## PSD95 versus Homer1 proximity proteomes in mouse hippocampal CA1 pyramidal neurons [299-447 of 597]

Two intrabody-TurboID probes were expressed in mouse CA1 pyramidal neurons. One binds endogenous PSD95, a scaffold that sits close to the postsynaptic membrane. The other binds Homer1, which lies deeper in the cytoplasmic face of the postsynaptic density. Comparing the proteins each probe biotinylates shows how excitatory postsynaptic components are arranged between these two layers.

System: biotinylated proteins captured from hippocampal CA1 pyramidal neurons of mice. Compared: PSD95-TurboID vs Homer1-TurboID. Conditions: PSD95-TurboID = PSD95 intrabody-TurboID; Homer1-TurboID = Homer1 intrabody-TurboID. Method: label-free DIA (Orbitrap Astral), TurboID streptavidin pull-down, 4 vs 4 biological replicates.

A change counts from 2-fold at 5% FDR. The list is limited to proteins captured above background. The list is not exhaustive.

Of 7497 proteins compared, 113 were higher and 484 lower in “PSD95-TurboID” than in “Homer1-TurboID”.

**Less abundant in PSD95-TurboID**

| Gene | Protein id | Name | Fold change | Same direction in | q |
| --- | --- | --- | --- | --- | --- |
| Lrrc58 | Q3UGP9 | Leucine-rich repeat-containing protein 58 | 3.3× | 4/4 | 0.0006 |
| Arhgef7 | Q9ES28 | Rho guanine nucleotide exchange factor 7 | 3.3× | 4/4 | 8e-09 |
| Lrrc49 | Q91YK0 | Leucine-rich repeat-containing protein 49 | 3.3× | 4/4 | 2e-07 |
| Rapgef2 | Q8CHG7 | Rap guanine nucleotide exchange factor 2 | 3.3× | 4/4 | 4e-08 |
| Irak1 | Q62406 | Interleukin-1 receptor-associated kinase 1 | 3.3× | 4/4 | 7e-06 |
| Rpgrip1l | Q8CG73 | Protein fantom | 3.3× | 4/4 | 2e-08 |
| Rasgrp1 | Q9Z1S3 | RAS guanyl-releasing protein 1 | 3.3× | 4/4 | 3e-08 |
| Itpka | Q8R071 | Inositol-trisphosphate 3-kinase A | 3.3× | 4/4 | 3e-08 |
| Ccser2 | Q3UHI0 | Serine-rich coiled-coil domain-containing protein 2 | 3.3× | 4/4 | 3e-08 |
| Rbck1 | Q9WUB0 | RanBP-type and C3HC4-type zinc finger-containing protein 1 | 3.2× | 4/4 | 2e-08 |
| Ubxn2b | Q0KL01 | UBX domain-containing protein 2B | 3.2× | 4/4 | 2e-07 |
| Shroom2 | A2ALU4 | Protein Shroom2 | 3.2× | 4/4 | 2e-07 |
| Anapc1 | P53995 | Anaphase-promoting complex subunit 1 | 3.2× | 4/4 | 1e-07 |
| Cracd | Q5PR69 | Capping protein-inhibiting regulator of actin dynamics | 3.2× | 4/4 | 2e-07 |
| Zc3h7a | Zc3h7a |  | 3.2× | 4/4 | 8e-06 |
| Cep78 | Q6IRU7 | Centrosomal protein of 78 kDa | 3.2× | 4/4 | 0.0002 |
| Ankrd49 | Q8VE42 | Ankyrin repeat domain-containing protein 49 | 3.2× | 4/4 | 5e-06 |
| Snap47 | Q8R570 | Synaptosomal-associated protein 47 | 3.2× | 4/4 | 6e-08 |
| Tubgcp3 | P58854 | Gamma-tubulin complex component 3 | 3.2× | 4/4 | 3e-08 |
| Ccdc85c | E9Q6B2 | Coiled-coil domain-containing protein 85C | 3.2× | 4/4 | 2e-07 |
| Mtus2 | Q3UHD3 | Microtubule-associated tumor suppressor candidate 2 homolog | 3.2× | 4/4 | 4e-08 |
| Eif4b | Q8BGD9 | Eukaryotic translation initiation factor 4B | 3.2× | 4/4 | 2e-07 |
| Ppp1r13b | Q62415 | Apoptosis-stimulating of p53 protein 1 | 3.2× | 4/4 | 2e-07 |
| Sh3rf1 | Q69ZI1 | E3 ubiquitin-protein ligase SH3RF1 | 3.2× | 4/4 | 1e-07 |
| Gcc1 | Q9D4H2 | GRIP and coiled-coil domain-containing protein 1 | 3.1× | 4/4 | 5e-06 |
| Sh3gl2 | Q62420 | Endophilin-A1 | 3.1× | 4/4 | 6e-08 |
| C2cd3 | Q52KB6 | C2 domain-containing protein 3 | 3.1× | 4/4 | 2e-07 |
| Cpeb2 | Q812E0 | Cytoplasmic polyadenylation element-binding protein 2 | 3.1× | 4/4 | 2e-08 |
| Ist1 | Q9CX00 | IST1 homolog | 3.1× | 4/4 | 6e-08 |
| Cpeb3 | Q7TN99 | Cytoplasmic polyadenylation element-binding protein 3 | 3.1× | 4/4 | 7e-08 |
| Sf3a3 | Q9D554 | Splicing factor 3A subunit 3 | 3.1× | 4/4 | 1e-05 |
| Igbp1b | Q9QZ29 | Immunoglobulin-binding protein 1b | 3.1× | 4/4 | 3e-06 |
| Mtss2 | Q6P9S0 | Protein MTSS 2 | 3.1× | 4/4 | 1e-07 |
| Unkl | Q5FWH2 | Putative E3 ubiquitin-protein ligase UNKL | 3.1× | 4/4 | 5e-06 |
| Snupn | Q80W37 | Snurportin-1 | 3× | 4/4 | 7e-07 |
| Ica1 | P97411 | Islet cell autoantigen 1 | 3× | 4/4 | 8e-08 |
| Ubap1 | Q8BH48 | Ubiquitin-associated protein 1 | 3× | 4/4 | 9e-06 |
| Kif3b | Q61771 | Kinesin-like protein KIF3B | 3× | 4/4 | 2e-06 |
| Vps54 | Q5SPW0 | Vacuolar protein sorting-associated protein 54 | 3× | 2/2 | 0.02 |
| Dcp1b | Q3U564 | mRNA-decapping enzyme 1B | 3× | 4/4 | 9e-08 |
| Zc3h12b | Zc3h12b |  | 3× | 4/4 | 3e-08 |
| Plekhm3 | Q8BM47 | Pleckstrin homology domain-containing family M member 3 | 3× | 4/4 | 2e-05 |
| Pkn1 | P70268 | Serine/threonine-protein kinase N1 | 3× | 4/4 | 4e-07 |
| Trip4 | Q9QXN3 | Activating signal cointegrator 1 | 3× | 4/4 | 2e-07 |
| Arhgap12 | Q8C0D4 | Rho GTPase-activating protein 12 | 3× | 4/4 | 2e-07 |
| Ankrd34b | Q3UUF8 | Ankyrin repeat domain-containing protein 34B | 3× | 4/4 | 9e-07 |
| Nckap5l | Q6GQX2 | Nck-associated protein 5-like | 3× | 4/4 | 1e-06 |
| Ric1 | Q69ZJ7 | Guanine nucleotide exchange factor subunit RIC1 | 3× | 4/4 | 4e-05 |
| Gopc | Q8BH60 | Golgi-associated PDZ and coiled-coil motif-containing protein | 3× | 4/4 | 1e-07 |
| Camkk1 | Q8VBY2 | Calcium/calmodulin-dependent protein kinase kinase 1 | 3× | 4/4 | 1e-07 |
| Lasp1 | Q61792 | LIM and SH3 domain protein 1 | 3× | 4/4 | 1e-07 |
| Ppp1cc | P63087 | Serine/threonine-protein phosphatase PP1-gamma catalytic subunit | 3× | 4/4 | 8e-07 |
| Cep97 | Q9CZ62 | Centrosomal protein of 97 kDa | 3× | 4/4 | 3e-07 |
| Plekha6 | Q7TQG1 | Pleckstrin homology domain-containing family A member 6 | 3× | 4/4 | 3e-08 |
| Tnfaip3 | Q60769 | Tumor necrosis factor alpha-induced protein 3 | 3× | 4/4 | 3e-07 |
| Dmtn | Q9WV69 | Dematin | 3× | 4/4 | 2e-07 |
| Abcf3 | Q8K268 | ATP-binding cassette sub-family F member 3 | 3× | 4/4 | 6e-08 |
| Znf365 | Q8BG89 | Protein ZNF365 | 2.9× | 4/4 | 4e-08 |
| Abi2 | P62484 | Abl interactor 2 | 2.9× | 4/4 | 3e-07 |
| Lurap1 | Q9D6I9 | Leucine rich adaptor protein 1 | 2.9× | 4/4 | 2e-05 |
| Lrch2 | Q3UMG5 | Leucine-rich repeat and calponin homology domain-containing protein 2 | 2.9× | 4/4 | 2e-05 |
| Ankrd34a | Ankrd34a |  | 2.9× | 4/4 | 1e-07 |
| Mphosph9 | A6H5Y1 | M-phase phosphoprotein 9 | 2.9× | 4/4 | 3e-05 |
| Cpeb4 | Q7TN98 | Cytoplasmic polyadenylation element-binding protein 4 | 2.9× | 4/4 | 1e-07 |
| Ranbp6 | Q8BIV3 | Ran-binding protein 6 | 2.9× | 4/4 | 2e-07 |
| Grm1 | P97772 | Metabotropic glutamate receptor 1 | 2.9× | 4/4 | 4e-08 |
| Cnot2 | Q8C5L3 | CCR4-NOT transcription complex subunit 2 | 2.9× | 4/4 | 1e-07 |
| Cdc16 | Q8R349 | Cell division cycle protein 16 homolog | 2.9× | 4/4 | 8e-07 |
| Zfyve19 | Q9DAZ9 | Abscission/NoCut checkpoint regulator | 2.9× | 4/4 | 1e-05 |
| Jcad | Q5DTX6 | Junctional cadherin 5-associated protein | 2.9× | 4/4 | 5e-07 |
| Picalm | Q7M6Y3 | Phosphatidylinositol-binding clathrin assembly protein | 2.9× | 4/4 | 6e-08 |
| Dvl2 | Q60838 | Segment polarity protein dishevelled homolog DVL-2 | 2.9× | 4/4 | 2e-06 |
| Gpbp1l1 | Q6NZP2 | Vasculin-like protein 1 | 2.9× | 4/4 | 1e-06 |
| Bcr | Q6PAJ1 | Breakpoint cluster region protein | 2.9× | 4/4 | 2e-07 |
| Fkbp5 | Q64378 | Peptidyl-prolyl cis-trans isomerase FKBP5 | 2.9× | 4/4 | 1e-07 |
| Dennd1a | Q8K382 | DENN domain-containing protein 1A | 2.9× | 4/4 | 1e-06 |
| Sh3rf3 | Q8C120 | E3 ubiquitin-protein ligase SH3RF3 | 2.8× | 4/4 | 4e-08 |
| Nudcd2 | Q9CQ48 | NudC domain-containing protein 2 | 2.8× | 4/4 | 5e-07 |
| Tbc1d15 | Q9CXF4 | TBC1 domain family member 15 | 2.8× | 4/4 | 1e-06 |
| Radil | Q69Z89 | Ras-associating and dilute domain-containing protein | 2.8× | 4/4 | 6e-08 |
| Bicd1 | Q8BR07 | Protein bicaudal D homolog 1 | 2.8× | 4/4 | 2e-06 |
| Zbtb16 | Zbtb16 |  | 2.8× | 4/4 | 1e-06 |
| Alms1 | Q8K4E0 | Centrosome-associated protein ALMS1 | 2.8× | 4/4 | 7e-07 |
| Slain1 | Q68FF7 | SLAIN motif-containing protein 1 | 2.8× | 4/4 | 1e-06 |
| Cep85 | Q8BMK0 | Centrosomal protein of 85 kDa | 2.8× | 4/4 | 9e-07 |
| Pibf1 | Pibf1 |  | 2.8× | 4/4 | 1e-05 |
| Usp12 | Q9D9M2 | Ubiquitin carboxyl-terminal hydrolase 12 | 2.8× | 4/4 | 7e-07 |
| Rwdd3 | Q8VIL2 | RWD domain-containing protein 3 | 2.8× | 4/4 | 0.0002 |
| Mapk4 | Q6P5G0 | Mitogen-activated protein kinase 4 | 2.8× | 4/4 | 4e-05 |
| Sipa1l1 | Q8C0T5 | Signal-induced proliferation-associated 1-like protein 1 | 2.8× | 4/4 | 4e-08 |
| Ptpn23 | Q6PB44 | Tyrosine-protein phosphatase non-receptor type 23 | 2.8× | 4/4 | 7e-08 |
| Drp2 | Q05AA6 | Dystrophin-related protein 2 | 2.8× | 4/4 | 1e-07 |
| Trim45 | Q6PFY8 | E3 ubiquitin-protein ligase TRIM45 | 2.8× | 3/3 | 0.001 |
| Igbp1 | Q61249 | Immunoglobulin-binding protein 1 | 2.8× | 4/4 | 2e-07 |
| Insyn1 | Q8CD60 | Inhibitory synaptic factor 1 | 2.8× | 4/4 | 1e-05 |
| Gse1 | Q3U3C9 | Genetic suppressor element 1 | 2.8× | 4/4 | 2e-07 |
| Dbnl | Q62418 | Drebrin-like protein | 2.8× | 4/4 | 2e-07 |
| Ibtk | Q6ZPR6 | Inhibitor of Bruton tyrosine kinase | 2.8× | 4/4 | 2e-07 |
| Cep68 | Q8C0D9 | Centrosomal protein of 68 kDa | 2.8× | 4/4 | 1e-05 |
| Pik3c2b | Pik3c2b |  | 2.7× | 4/4 | 6e-05 |
| Ythdc2 | B2RR83 | 3'-5' RNA helicase YTHDC2 | 2.7× | 4/4 | 1e-07 |
| Ripor2 | Q80U16 | Rho family-interacting cell polarization regulator 2 | 2.7× | 4/4 | 3e-06 |
| Slain2 | Q8CI08 | SLAIN motif-containing protein 2 | 2.7× | 4/4 | 4e-06 |
| Togaram1 | Q6A070 | TOG array regulator of axonemal microtubules protein 1 | 2.7× | 4/4 | 2e-07 |
| Cnot1 | Q6ZQ08 | CCR4-NOT transcription complex subunit 1 | 2.7× | 4/4 | 6e-08 |
| Las2 | Q8CB14 | Lung adenoma susceptibility protein 2 | 2.7× | 4/4 | 0.001 |
| Lzts3 | A2AHG0 | Leucine zipper putative tumor suppressor 3 | 2.7× | 4/4 | 3e-07 |
| P33monox | Q9DBN4 | Putative monooxygenase p33MONOX | 2.7× | 4/4 | 1e-07 |
| Tp53bp2 | Q8CG79 | Apoptosis-stimulating of p53 protein 2 | 2.7× | 4/4 | 6e-06 |
| Ift122 | Q6NWV3 | Intraflagellar transport protein 122 homolog | 2.7× | 4/4 | 4e-06 |
| Telo2 | Q9DC40 | Telomere length regulation protein TEL2 homolog | 2.7× | 3/3 | 7e-05 |
| Usp4 | P35123 | Ubiquitin carboxyl-terminal hydrolase 4 | 2.7× | 4/4 | 3e-07 |
| Iqgap2 | Q3UQ44 | Ras GTPase-activating-like protein IQGAP2 | 2.7× | 4/4 | 9e-08 |
| Gm1043 | Gm1043 |  | 2.7× | 4/4 | 0.001 |
| Gspt1 | Q8R050 | Eukaryotic peptide chain release factor GTP-binding subunit ERF3A | 2.7× | 4/4 | 2e-06 |
| Dok1 | P97465 | Docking protein 1 | 2.7× | 4/4 | 0.001 |
| Mb21d2 | Q8C525 | Nucleotidyltransferase MB21D2 | 2.7× | 4/4 | 1e-06 |
| Wdcp | Q6NV72 | WD repeat and coiled-coil-containing protein | 2.7× | 4/4 | 9e-07 |
| Nudcd3 | Q8R1N4 | NudC domain-containing protein 3 | 2.7× | 4/4 | 4e-07 |
| Arfgap2 | Q99K28 | ADP-ribosylation factor GTPase-activating protein 2 | 2.7× | 4/4 | 3e-08 |
| Axin2 | O88566 | Axin-2 | 2.7× | 4/4 | 6e-07 |
| Chmp2b | Q8BJF9 | Charged multivesicular body protein 2b | 2.7× | 4/4 | 1e-06 |
| N4bp1 | Q6A037 | NEDD4-binding protein 1 | 2.7× | 4/4 | 5e-07 |
| Grk2 | Q99MK8 | Beta-adrenergic receptor kinase 1 | 2.7× | 4/4 | 1e-07 |
| Sash1 | P59808 | SAM and SH3 domain-containing protein 1 | 2.7× | 4/4 | 8e-08 |
| Gpbp1 | Q6NXH3 | Vasculin | 2.7× | 4/4 | 1e-06 |
| Spart | Q8R1X6 | Spartin | 2.7× | 4/4 | 1e-07 |
| Ankrd52 | Q8BTI7 | Serine/threonine-protein phosphatase 6 regulatory ankyrin repeat subunit C | 2.6× | 4/4 | 1e-06 |
| Nlk | O54949 | Serine/threonine-protein kinase NLK | 2.6× | 4/4 | 4e-07 |
| Sik2 | Q8CFH6 | Serine/threonine-protein kinase SIK2 | 2.6× | 4/4 | 0.0001 |
| Znf598 | Q80YR4 | E3 ubiquitin-protein ligase ZNF598 | 2.6× | 4/4 | 5e-07 |
| Gspt2 | Q149F3 | Eukaryotic peptide chain release factor GTP-binding subunit ERF3B | 2.6× | 4/4 | 3e-06 |
| Rundc3a | O08576 | RUN domain-containing protein 3A | 2.6× | 4/4 | 8e-06 |
| Kifc3 | O35231 | Kinesin-like protein KIFC3 | 2.6× | 4/4 | 1e-05 |
| Katnb1 | Q8BG40 | Katanin p80 WD40 repeat-containing subunit B1 | 2.6× | 4/4 | 1e-07 |
| Noc4l | Q8BHY2 | Nucleolar complex protein 4 homolog | 2.6× | 4/4 | 0.003 |
| Ssx2ip | Q8VC66 | Afadin- and alpha-actinin-binding protein | 2.6× | 4/4 | 2e-07 |
| Samd4b | Q80XS6 | Protein Smaug homolog 2 | 2.6× | 4/4 | 2e-05 |
| Pik3c2a | Q61194 | Phosphatidylinositol 4-phosphate 3-kinase C2 domain-containing subunit alpha | 2.6× | 4/4 | 1e-07 |
| Simc1 | E9Q6E9 | SUMO-interacting motif-containing protein 1 | 2.6× | 4/4 | 1e-05 |
| Gga1 | Q8R0H9 | ADP-ribosylation factor-binding protein GGA1 | 2.6× | 4/4 | 8e-08 |
| Dvl3 | Q61062 | Segment polarity protein dishevelled homolog DVL-3 | 2.6× | 4/4 | 1e-07 |
| Eps8 | Q08509 | Epidermal growth factor receptor kinase substrate 8 | 2.6× | 4/4 | 4e-06 |
| Uhmk1 | P97343 | Serine/threonine-protein kinase Kist | 2.6× | 4/4 | 0.0001 |
| Frmpd4 | A2AFR3 | FERM and PDZ domain-containing protein 4 | 2.6× | 4/4 | 1e-06 |
| Nrbf2 | Q8VCQ3 | Nuclear receptor-binding factor 2 | 2.6× | 4/4 | 2e-06 |
| Tpgs1 | Q99MS8 | Tubulin polyglutamylase complex subunit 1 | 2.6× | 3/3 | 0.003 |
| Golga1 | Q9CW79 | Golgin subfamily A member 1 | 2.5× | 4/4 | 2e-05 |
| Map10 | Q8BJS7 | Microtubule-associated protein 10 | 2.5× | 4/4 | 9e-06 |